== THSD7A Thrombospondin type-1 domain-containing protein 7A, Sus scrofa ==

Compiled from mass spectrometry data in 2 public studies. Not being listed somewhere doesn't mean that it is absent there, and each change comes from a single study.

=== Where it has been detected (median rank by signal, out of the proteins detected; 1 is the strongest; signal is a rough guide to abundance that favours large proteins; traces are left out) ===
- glomerulus	#160 of 1400 (1 study)
- cerebral cortex	#2100 of 4600 (1 study)
- caudate nucleus	#2400 of 5100 (1 study)